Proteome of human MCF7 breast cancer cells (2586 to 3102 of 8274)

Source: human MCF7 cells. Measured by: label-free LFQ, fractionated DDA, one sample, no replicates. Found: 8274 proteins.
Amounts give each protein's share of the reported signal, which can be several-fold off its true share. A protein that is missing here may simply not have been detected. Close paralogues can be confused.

  OSGEP	47 ppm
  TBCE	47 ppm
  HAGH	47 ppm
  PSMG1	47 ppm
  POLA1	47 ppm
  NUBP1	47 ppm
  MTA1	47 ppm
  HACD2	47 ppm
  RHPN2	47 ppm
  HSPB8	47 ppm
  GABPA	47 ppm
  ARID2	47 ppm
  HSPBP1	47 ppm
  PHF3	47 ppm
  CHCHD4	47 ppm
  SIPA1L3	47 ppm
  B7Z532 – 60 kDa heat shock protein, mitochondrial	46 ppm
  LUC7L	46 ppm
  SRCAP	46 ppm
  MVD	46 ppm
  PSMG2	46 ppm
  GAN	46 ppm
  AKAP13	46 ppm
  KGD4	46 ppm
  BPHL	46 ppm
  ACOX1	46 ppm
  CHTOP	46 ppm
  RTF2	46 ppm
  ERAP1	46 ppm
  RAP2B	46 ppm
  NOSIP	46 ppm
  NVL	46 ppm
  LLGL1	46 ppm
  GTF3C2	46 ppm
  TSNAX	46 ppm
  CHMP4A	46 ppm
  PML	46 ppm
  GYS1	46 ppm
  SRP19	46 ppm
  RBM15	46 ppm
  KIF22	46 ppm
  PAFAH1B2	46 ppm
  KIAA0415	46 ppm
  LCLAT1	46 ppm
  MFF	46 ppm
  TDRKH	46 ppm
  AATF	46 ppm
  CHD1L	46 ppm
  CIAO2B	46 ppm
  ANAPC7	45 ppm
  DNAJC1	45 ppm
  SLC35B2	45 ppm
  MRPS6	45 ppm
  TXNDC9	45 ppm
  CAMK2D	45 ppm
  RRP15	45 ppm
  TBC1D15	45 ppm
  DUS2	45 ppm
  COX6A1	45 ppm
  HSP90AB4P	45 ppm
  POLA2	45 ppm
  GET4	45 ppm
  TMEM97	45 ppm
  MAPT	45 ppm
  TBK1	45 ppm
  EXOSC9	45 ppm
  NDUFA7	45 ppm
  SCAMP2	45 ppm
  EHD2	45 ppm
  MRPL43	45 ppm
  WDR33	45 ppm
  CMTR1	45 ppm
  DST	45 ppm
  TXLNG	45 ppm
  HAX1	45 ppm
  UTP6	45 ppm
  QTRT1	45 ppm
  BDH1	45 ppm
  AGFG1	45 ppm
  GMPPB	45 ppm
  TXN2	45 ppm
  SPATS2L	45 ppm
  NGDN	45 ppm
  CNPY3	45 ppm
  LEMD2	45 ppm
  IMP3	45 ppm
  PKIB	45 ppm
  PPAN	45 ppm
  POLE	44 ppm
  PARVA	44 ppm
  IGF1R	44 ppm
  PACS1	44 ppm
  MLKL	44 ppm
  NOL10	44 ppm
  PBRM1	44 ppm
  MAGT1	44 ppm
  LSM14B	44 ppm
  CENTG1	44 ppm
  DIS3L2	44 ppm
  SACM1L	44 ppm
  DHX57	44 ppm
  CSNK1E	44 ppm
  KIF23	44 ppm
  SLC25A11	44 ppm
  LTN1	44 ppm
  NECTIN2	44 ppm
  DDX10	44 ppm
  EHBP1L1	44 ppm
  UTP25	44 ppm
  C8orf82	44 ppm
  B4DUT2 – Protein KRI1 homolog	44 ppm
  CPD	44 ppm
  ARMC10	44 ppm
  GIT1	44 ppm
  IRF2BP2	44 ppm
  DKFZp667P103	44 ppm
  LACTB	44 ppm
  CD99	44 ppm
  THNSL1	44 ppm
  AP3M1	43 ppm
  NOL9	43 ppm
  TMT1B	43 ppm
  IKBIP	43 ppm
  RPRD1A	43 ppm
  ZMYM3	43 ppm
  DHX8	43 ppm
  MRPL58	43 ppm
  ARFIP2	43 ppm
  HDDC2	43 ppm
  MFAP1	43 ppm
  PIK3R4	43 ppm
  RBM42	43 ppm
  ARAP1	43 ppm
  HOOK2	43 ppm
  TSG101	43 ppm
  GSTM3	43 ppm
  FKBP11	43 ppm
  STK24	43 ppm
  GLYR1	43 ppm
  BRD2	43 ppm
  SCAF11	43 ppm
  MAP2K3	43 ppm
  PPP1R10	43 ppm
  MAN2B1	43 ppm
  MAPK1IP1L	43 ppm
  MED12	43 ppm
  FAM222B	43 ppm
  SHPK	43 ppm
  NAB2	43 ppm
  CERT1	43 ppm
  HINT2	43 ppm
  FASTKD2	43 ppm
  POLR2E	43 ppm
  IREB2	43 ppm
  PRIM2	43 ppm
  CLCC1	43 ppm
  EMC3	43 ppm
  BPNT2	43 ppm
  TRMT5	43 ppm
  NAV2	42 ppm
  SCYL2	42 ppm
  ESRP2	42 ppm
  CARD19	42 ppm
  HSDL1	42 ppm
  UACA	42 ppm
  MMGT1	42 ppm
  LSM12	42 ppm
  ME2	42 ppm
  CTDP1	42 ppm
  SLC25A4	42 ppm
  RRP8	42 ppm
  RNASET2	42 ppm
  SEH1L	42 ppm
  VPS28	42 ppm
  EXOSC8	42 ppm
  UBE3A	42 ppm
  MRPS16	42 ppm
  BAG5	42 ppm
  PRCC	42 ppm
  BCS1L	42 ppm
  BRCC3	42 ppm
  DIAPH2	42 ppm
  CKS1B	42 ppm
  AKT2	42 ppm
  HELLS	42 ppm
  PPFIBP1	42 ppm
  CAP2	41 ppm
  SFSWAP	41 ppm
  MORF4L2	41 ppm
  RIPK1	41 ppm
  YARS2	41 ppm
  STX6	41 ppm
  POLR1E	41 ppm
  ADPGK	41 ppm
  HMCES	41 ppm
  MAD2L1	41 ppm
  TASOR	41 ppm
  DPM3	41 ppm
  RNF113A	41 ppm
  NOL11	41 ppm
  TMED3	41 ppm
  NDUFA6	41 ppm
  SLC4A2	41 ppm
  FIS1	41 ppm
  SLC5A6	41 ppm
  LAMA5	41 ppm
  KIF2C	41 ppm
  SNAP23	41 ppm
  GTF2E1	41 ppm
  TOMM20	41 ppm
  ARFGEF3	41 ppm
  PBDC1	41 ppm
  NDUFAF1	41 ppm
  TMCO1	41 ppm
  ERGIC3	41 ppm
  TIMMDC1	41 ppm
  CCDC51	41 ppm
  CBL	40 ppm
  NECTIN4	40 ppm
  GADD45GIP1	40 ppm
  MRPL45	40 ppm
  RMDN3	40 ppm
  PRXL2A	40 ppm
  EP400	40 ppm
  MRPL27	40 ppm
  GUSB	40 ppm
  NLE1	40 ppm
  SWAP70	40 ppm
  B4DN80 – Peptidyl-prolyl cis-trans isomerase	40 ppm
  SCARB1	40 ppm
  ATP6V1G1	40 ppm
  APP	40 ppm
  LRWD1	40 ppm
  VCPIP1	40 ppm
  SH3GLB1	40 ppm
  TMED1	40 ppm
  KLB	40 ppm
  SMN1	40 ppm
  KLC4	40 ppm
  RAP2C	40 ppm
  WAPL	40 ppm
  GOPC	40 ppm
  ATP6V1F	40 ppm
  STX16	40 ppm
  EXD2	40 ppm
  ACTR1B	40 ppm
  LLGL2	40 ppm
  CDC40	40 ppm
  WDR74	40 ppm
  OCIAD2	40 ppm
  PRRC2B	40 ppm
  ENO2	40 ppm
  TBCC	40 ppm
  TRMT1L	40 ppm
  PDPK1/PDPK2P	40 ppm
  OSBPL9	40 ppm
  NCSTN	40 ppm
  COA4	40 ppm
  MAPKAPK2	40 ppm
  VPS33B	40 ppm
  SORT1	40 ppm
  CGGBP1	40 ppm
  METTL1	39 ppm
  UBQLN2	39 ppm
  MCU	39 ppm
  NPTN	39 ppm
  DCUN1D5	39 ppm
  COPS7B	39 ppm
  HTT	39 ppm
  SAAL1	39 ppm
  MRPL3	39 ppm
  PRORP	39 ppm
  TOR1A	39 ppm
  EPS8	39 ppm
  CCDC25	39 ppm
  RABEP2	39 ppm
  MPP7	39 ppm
  TELO2	39 ppm
  SMAP1	39 ppm
  VPS33A	39 ppm
  ECE1	39 ppm
  FTO	39 ppm
  TJP3	39 ppm
  VAC14	39 ppm
  PCYT2	39 ppm
  MRPL1	39 ppm
  CFL2	39 ppm
  BCL2L13	39 ppm
  VPS52	39 ppm
  FAM120C	38 ppm
  PRPF38A	38 ppm
  LAMC1	38 ppm
  SMG8	38 ppm
  NCOA3	38 ppm
  HSF1	38 ppm
  EXOSC2	38 ppm
  RBM26	38 ppm
  MECP2	38 ppm
  BRD3	38 ppm
  PKN2	38 ppm
  ATL2	38 ppm
  BCKDHA	38 ppm
  NUBP2	38 ppm
  SMNDC1	38 ppm
  PAXX	38 ppm
  EIF2B5	38 ppm
  NSA2	38 ppm
  C6orf132	38 ppm
  ACADM	38 ppm
  TMEM263	38 ppm
  KLHDC4	38 ppm
  CIP2A	38 ppm
  TRIM56	38 ppm
  PHF6	38 ppm
  MRPS17	38 ppm
  CD47	38 ppm
  SMPDL3B	38 ppm
  LBR	38 ppm
  PHKA1	38 ppm
  MED1	38 ppm
  UCK2	38 ppm
  DCTN4	38 ppm
  Q59FZ8 – LIM and SH3 domain protein 1	38 ppm
  GEMIN2	38 ppm
  VPS51	38 ppm
  TMX3	38 ppm
  TRIP10	38 ppm
  AKT1	38 ppm
  RBM34	38 ppm
  NCBP2AS2	38 ppm
  PEX11B	38 ppm
  DCTN3	38 ppm
  LCMT1	38 ppm
  COQ5	38 ppm
  ADGRG6	38 ppm
  ORC3	38 ppm
  KDM2A	38 ppm
  HERC1	38 ppm
  ANKRD17	37 ppm
  INTS4	37 ppm
  ITCH	37 ppm
  INTS6	37 ppm
  TMEM192	37 ppm
  ITPRID2	37 ppm
  NDUFC2/NDUFC2-KCTD14	37 ppm
  TMF1	37 ppm
  ENOPH1	37 ppm
  AP3S1	37 ppm
  MAL2	37 ppm
  GUK1	37 ppm
  ACOT13	37 ppm
  BRIP1	37 ppm
  POLR1B	37 ppm
  UQCC2	37 ppm
  HERC2	37 ppm
  BAG2	37 ppm
  FANCD2	37 ppm
  OARD1	37 ppm
  AUP1	37 ppm
  CCNT1	37 ppm
  UFM1	37 ppm
  B2RCM3 – Calpain-2 catalytic subunit	37 ppm
  PIK3C2A	37 ppm
  MRPS10	37 ppm
  CAMSAP3	37 ppm
  GTPBP10	37 ppm
  ANKRD28	37 ppm
  TRIM16	37 ppm
  YAP1	37 ppm
  IRF2BP1	37 ppm
  GCC2	37 ppm
  CHMP2B	37 ppm
  GLUL	37 ppm
  NUDCD3	37 ppm
  ZMYM2	37 ppm
  MRPS18A	37 ppm
  TFIP11	37 ppm
  NOL7	37 ppm
  WDFY1	37 ppm
  DNAAF10	37 ppm
  B7Z6D1 – DNA-directed RNA polymerase II subunit RPB3	37 ppm
  GNA11	36 ppm
  NBEAL2	36 ppm
  MRPL11	36 ppm
  B4DL07 – ATP-binding cassette sub-family D member 3	36 ppm
  TPMT	36 ppm
  RPIA	36 ppm
  ALCAM	36 ppm
  KAT7	36 ppm
  ELP2	36 ppm
  SLX9	36 ppm
  MCAT	36 ppm
  SIPA1L2	36 ppm
  RACGAP1	36 ppm
  PRIM1	36 ppm
  UBE4B	36 ppm
  FAM234A	36 ppm
  PPP4R1	36 ppm
  NAE1	36 ppm
  TRAF2	36 ppm
  ALKBH5	36 ppm
  ATP6AP2	36 ppm
  HSPB6	36 ppm
  DAGLB	36 ppm
  DPF2	36 ppm
  ERG28	36 ppm
  TGOLN2	36 ppm
  ARL6IP4	36 ppm
  SSU72	36 ppm
  BLOC1S2	36 ppm
  AAGAB	36 ppm
  MARK3	36 ppm
  NIPSNAP3A	36 ppm
  NAA35	36 ppm
  IRGQ	36 ppm
  PTGR2	36 ppm
  DHX37	36 ppm
  MSI2	36 ppm
  GATA3	36 ppm
  ERBIN	36 ppm
  UBR2	36 ppm
  ERAL1	36 ppm
  SPEN	36 ppm
  XPC	36 ppm
  AASDHPPT	36 ppm
  LGMN	35 ppm
  EXOC3	35 ppm
  MYO9B	35 ppm
  COX7A2L	35 ppm
  TACC1	35 ppm
  ALG2	35 ppm
  RAB11FIP1	35 ppm
  EIF2D	35 ppm
  MT-CO1	35 ppm
  INTS7	35 ppm
  MRPS26	35 ppm
  MYEF2	35 ppm
  MTPAP	35 ppm
  UFSP2	35 ppm
  EXOC5	35 ppm
  MSRB2	35 ppm
  DDX51	35 ppm
  FXR2	35 ppm
  HMG20A	35 ppm
  ZC3HC1	35 ppm
  MRPS30	35 ppm
  EHMT2	35 ppm
  OVCA2	35 ppm
  NHLRC2	35 ppm
  EXOC2	35 ppm
  SMYD5	35 ppm
  CNOT2	35 ppm
  GPX8	35 ppm
  ATXN2	35 ppm
  NCOR1	35 ppm
  TLK2	35 ppm
  PURB	35 ppm
  ANKZF1	35 ppm
  TTC19	35 ppm
  NCBP2	35 ppm
  BACC1	35 ppm
  PHAX	35 ppm
  UBXN4	35 ppm
  RPGRIP1	35 ppm
  PPP6C	35 ppm
  DDAH1	35 ppm
  PRRC1	35 ppm
  NDUFB7	35 ppm
  FDX1	35 ppm
  STK39	35 ppm
  NOL8	34 ppm
  PEX14	34 ppm
  MTHFS	34 ppm
  RBM47	34 ppm
  NELFE	34 ppm
  CMSS1	34 ppm
  PHF2	34 ppm
  SLC35F6	34 ppm
  NCEH1	34 ppm
  VPS13A	34 ppm
  TBC1D23	34 ppm
  GOLGA1	34 ppm
  COX17	34 ppm
  SLC7A1	34 ppm
  CCDC12	34 ppm
  STXBP1	34 ppm
  TMX2	34 ppm
  USP24	34 ppm
  KIFC1	34 ppm
  ACOT8	34 ppm
  ZC3H7A	34 ppm
  NUB1	34 ppm
  NCK1	34 ppm
  TRAFD1	34 ppm
  ATP6AP1	34 ppm
  COX20	34 ppm
  MRPL48	34 ppm
  RELCH	34 ppm
  MPG	34 ppm
  ZNF622	34 ppm
  COPS7A	34 ppm
  ZFP36L2	34 ppm
  TMA16	34 ppm
  PEX19/DCAF8	34 ppm
  SLC29A1	34 ppm
  WASF2	34 ppm
  RBX1	34 ppm
  CIT	34 ppm
  CNOT3	33 ppm
  MPI	33 ppm
  RTN1	33 ppm
  NOM1	33 ppm
  RBM19	33 ppm
  SGSH	33 ppm
  COG3	33 ppm
  CEP295	33 ppm
  PIH1D1	33 ppm